Title: Cricetulus griseus I79_007657 – Heme-binding protein 1

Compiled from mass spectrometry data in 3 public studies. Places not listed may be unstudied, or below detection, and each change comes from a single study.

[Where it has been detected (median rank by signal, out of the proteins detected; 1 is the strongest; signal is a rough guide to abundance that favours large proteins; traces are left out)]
CHO-K1 cells | no. 540 of 910 (1 study)
CHO cells | no. 760 of 1100 (1 study)
V79 cells | no. 1100 of 2200 (1 study)